Title: Plasmodium falciparum PF3D7_0728600 RING zinc finger protein, putative

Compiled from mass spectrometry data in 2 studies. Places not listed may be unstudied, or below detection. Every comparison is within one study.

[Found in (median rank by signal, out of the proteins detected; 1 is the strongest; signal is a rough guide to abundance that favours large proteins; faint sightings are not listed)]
- cultured cells	#1600 of 4200 (1 study)
- stage V gametocytes	#1500 of 2300 (1 study)
- gametocytes	#2700 of 4300 (1 study)

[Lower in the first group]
- GID1 knockout vs wild type [Plasmodium falciparum parasites in cultured human red blood cells, whole cell lysate]: 3.6× (n=5)
- GID2 knockout vs wild type [Plasmodium falciparum parasites in cultured human red blood cells, whole cell lysate]: 6.5× (n=5)
- GD1 knockout vs wild type, day 5 [Plasmodium falciparum gametocytes in cultured human red blood cells]: 1.5× (n=5)